# Isochorismatase domain-containing protein 2B (Isoc2b) in Mus musculus [Q9DCC7]

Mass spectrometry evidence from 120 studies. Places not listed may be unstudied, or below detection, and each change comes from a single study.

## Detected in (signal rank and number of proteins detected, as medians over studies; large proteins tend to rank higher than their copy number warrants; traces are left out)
* primary hepatocytes; #1700 of 4900 (2 studies, 1500 to 2000)
* adipose tissue; #2000 of 6500 (1 study)
* brown adipose tissue; #1900 of 5300 (6 studies, 1600 to 2600)
* hepatocytes; #1700 of 3900 (5 studies, 1200 to 3700)
* astrocytes; #2400 of 6800 (2 studies, 2000 to 2800)
* pancreas; #2600 of 7400 (2 studies, 1900 to 3200)
* liver; #2300 of 5300 (55 studies, middle half 1800 to 3000)
* cardiomyocytes; #2500 of 5500 (1 study)
* sublingual gland; #2200 of 3900 (1 study)
* pancreatic islets; #3000 of 7200 (4 studies, 2100 to 5000)
* submandibular gland; #2200 of 3900 (1 study)
* visceral adipose tissue; #3500 of 8700 (1 study)
* Hoxb8-derived macrophages; #2700 of 5100 (2 studies, 2300 to 3100)
* left ventricle; #2700 of 4700 (2 studies, 2200 to 3300)
* subcutaneous adipose tissue; #3700 of 8700 (1 study)
* right ventricle; #2800 of 4800 (2 studies, 2300 to 3200)
* epididymal white adipose tissue; #3100 of 6100 (2 studies, 3000 to 3300)
* cortex; #3300 of 6700 (1 study)
* subcutaneous white adipose tissue; #3500 of 6900 (2 studies, 3000 to 3900)
* kidney; #3400 of 6600 (9 studies, middle half 2300 to 3500)
* stomach; #3700 of 7700 (1 study)
* sperm; #2800 of 4200 (3 studies, 1500 to 3300)
* heart; #3200 of 5200 (6 studies, 2800 to 3500)
* liver-recruited macrophages; #3100 of 4600 (1 study)
* ovary; #4000 of 7900 (1 study)
* jejunum; #4000 of 7600 (2 studies, 2100 to 5900)
* hippocampus; #3900 of 6800 (1 study)
* primary neurons; #4500 of 9200 (1 study)
* thymus; #4300 of 7900 (2 studies, 4000 to 4700)
* B16 cells; #3700 of 5600 (1 study)
* microglia; #3900 of 6100 (6 studies, 2000 to 4900)
* lung fibroblasts; #4200 of 7100 (1 study)
* B cells; #4300 of 7500 (1 study)
* brain; #3900 of 6000 (3 studies, 2300 to 4900)
* retina; #4600 of 7700 (1 study)
* gonadal white adipocytes; #4700 of 7600 (1 study)
* lung; #5000 of 7900 (1 study)
* BV-2 cells; #5100 of 8100 (1 study)
* MIN6 cells; #5200 of 8300 (1 study)
* thalamus; #5400 of 8800 (1 study)
* brain endothelial cells; #4900 of 7200 (1 study)
* spinal cord macrophages; #5500 of 8400 (1 study)
* testis; #5800 of 8600 (1 study)

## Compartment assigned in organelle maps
* mitochondrion (UniProt gives cytoplasm and nucleus); liver

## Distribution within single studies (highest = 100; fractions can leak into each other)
* kidney 100, liver 87, brain 20

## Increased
* voluntary wheel running vs sedentary, female mice at ZT4 [biceps femoris muscle of young mice]: 2× (n=3)
* PD184352 (2 uM) vs no inhibitor, both GP33-stimulated for 24 h [CD8 T cells sorted from lymph nodes of P14 TCR-transgenic mice after in vitro peptide stimulation]: 1.9× (n=3)
* 4 weeks vs 1 week of age [kidney of C57BL/6J mice]: 3.6× (n=10)
* Cideb ASO vs control ASO, both on CDAHFD [liver of mice fed a choline-deficient, L-amino acid-defined, high-fat diet]: 1.5× (n=6)
* NPLC0393 vs no NPLC0393, both with CCl4 [liver of male C57BL/6 mice]: 1.8× (n=3)
* IMT vs vehicle, both on a high-fat diet [liver tissue of adult male C57BL/6N mice on a high-fat diet]: 1.7× (n=3)
* 4 weeks vs 1 week of age [liver of C57BL/6J mice]: 2.2× (n=10)
* advanced NASH (fibrotic) vs normal [liver of mice]: 7.6× (n=8)
* overfeeding-induced obesity vs ad libitum obesity [conditioned medium from ex vivo cultured perigonadal adipose tissue of adult male C57BL/6J mice]: 1.9× (n=5)
* voluntary wheel running vs sedentary, female mice at ZT16 [quadriceps muscle of young mice]: 1.9× (n=3)
* cold (5 °C) vs thermoneutral (30 °C), 3 weeks [subcutaneous white adipose tissue of male C57BL/6J mice]: 2.9× (n=5)

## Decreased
* TLR9 ligand added vs none, in wild-type B cells stimulated with anti-IgM and anti-CD40 [splenic CD23+ B cells from mice, purified and stimulated in vitro]: 1.7× (n=4)
* TLR9 ligand added vs none, in Rock1 knockout B cells stimulated with anti-IgM and anti-CD40 [splenic CD23+ B cells from mice, purified and stimulated in vitro]: 1.5× (n=4)
* Emc3 knockout vs floxed control [brown adipose tissue of mice]: 3× (n=3)
* wild-type C. rodentium-attached cells (6 dpi) vs uninfected [EpCAM+ colonic epithelial cells sorted from distal colon of C57BL/6 mice]: 1.9× (n=3)
* CRM12 C. rodentium-attached cells (6 dpi) vs uninfected [EpCAM+ colonic epithelial cells sorted from distal colon of C57BL/6 mice]: 1.5× (n=3)
* Usp30 knockout vs wild type, IL-2 maintained [in vitro activated cytotoxic T lymphocytes from mouse, maintained in IL-2]: quantified only in WT IL-2 (n=4)
* Usp30 knockout vs wild type, both restimulated with anti-CD3 for 4.5 h [in vitro activated cytotoxic T lymphocytes from mouse, maintained in IL-2]: quantified only in WT TCR 4.5 h (n=4)
* treated vs untreated [distal colon of mice]: 1.5× (n=8)
* CMTR1 conditional knockout (Emx1-Cre) vs wild type [hippocampus of 10-week-old male mice]: 1.3× (n=4)
* LPS (6 h) vs untreated [immortalized mouse macrophages (wild type)]: 3× (n=3)
* LPS (24 h) vs untreated, in MARCKS knockout cells [immortalized mouse macrophages with CRISPR MARCKS knockout]: 3.5× (n=3)
* liver-specific Uox knockout vs control [kidney of mice with hepatocyte-specific Uox deletion and control mice]: 1.7× (n=6)
* Apc/Smad4 intestinal cancer cachexia vs wild-type littermates, females [liver of C57BL/6N-background mice]: 1.4× (n=2)
* Apc/Smad4 intestinal cancer cachexia vs wild-type littermates, males [liver of C57BL/6N-background mice]: 1.5× (n=2)
* CCl4 vs olive oil control [liver of male C57BL/6 mice]: 1.5× (n=3)
* hepatocyte Tsc1 knockout with RagA GTP vs wild type [livers of adult female mice after 24 h fasting]: 1.5× (n=4)
* treated vs untreated [proximal colon of mice]: 1.7× (n=8)

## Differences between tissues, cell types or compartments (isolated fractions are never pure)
* kidney vs brain [Mus musculus]: 4.9× higher (n=2)
* kidney vs liver, ZT4 [Mus musculus nuclear extract]: 3.3× higher (n=3)
* kidney vs liver, ZT7 [Mus musculus nuclear extract]: 1.9× higher (n=3)
* kidney vs liver, ZT10 [Mus musculus nuclear extract]: 1.6× higher (n=3)
* liver vs brain [Mus musculus]: 4.3× higher (n=2)
* lung vs liver, ZT10 [Mus musculus nuclear extract]: quantified only in Liver ZT10 (n=3)